== csnk1g1 – Casein kinase I isoform gamma-1 in Danio rerio [Q5PRD4] ==

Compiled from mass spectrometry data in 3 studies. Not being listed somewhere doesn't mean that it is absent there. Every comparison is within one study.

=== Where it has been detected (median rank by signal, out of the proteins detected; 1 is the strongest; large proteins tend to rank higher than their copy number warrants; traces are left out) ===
* larval trunk | no. 1900 of 5700 (1 study)
* embryo | no. 3600 of 7700 (1 study)
* larva | no. 4000 of 6000 (1 study)